## Arg-Ser

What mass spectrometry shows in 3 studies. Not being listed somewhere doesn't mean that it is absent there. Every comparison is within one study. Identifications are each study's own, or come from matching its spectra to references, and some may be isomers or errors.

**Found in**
feces (Homo sapiens)  1 study
blood plasma (Mus musculus)  1 study

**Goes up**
feces of infants and young children | age 2 months vs birth | 4.1x (n=40)
feces of infants and young children | age 6 months vs birth | 3x (n=40)

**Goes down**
human feces | colorectal cancer vs healthy controls | 2x (n=30)